FAD-dependent oxidoreductase domain-containing protein 1 (foxred1), Danio rerio

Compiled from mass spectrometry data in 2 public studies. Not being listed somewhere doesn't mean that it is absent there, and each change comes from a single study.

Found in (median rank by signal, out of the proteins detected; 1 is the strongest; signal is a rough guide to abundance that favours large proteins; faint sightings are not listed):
- liver | rank 2300 of 5200 (1 study)
- PAC2 cells | rank 3200 of 6400 (1 study)

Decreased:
- day 28 (late stationary phase) vs day 4 (early exponential phase) [zebrafish PAC2 embryonic cell line cultured cells]: 1.5x (n=3)